Folate-binding protein (PA0759) in Pseudomonas aeruginosa

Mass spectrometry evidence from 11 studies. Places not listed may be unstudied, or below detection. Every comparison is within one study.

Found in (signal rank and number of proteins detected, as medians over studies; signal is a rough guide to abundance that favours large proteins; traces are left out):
* cultured cells  no. 920 of 2800 (9 studies, middle half 890 to 960)
* cultured cells (Pseudomonas aeruginosa with Pseudomonas phage WCHPA-P1)  no. 1000 of 3400 (1 study)
* cultured cells (Pseudomonas aeruginosa with Pseudomonas phage phiKZ)  no. 1100 of 3000 (2 studies, 1100 to 1200)
* intracellular in epithelial cells (Pseudomonas aeruginosa with Homo sapiens)  no. 2000 of 4200 (1 study)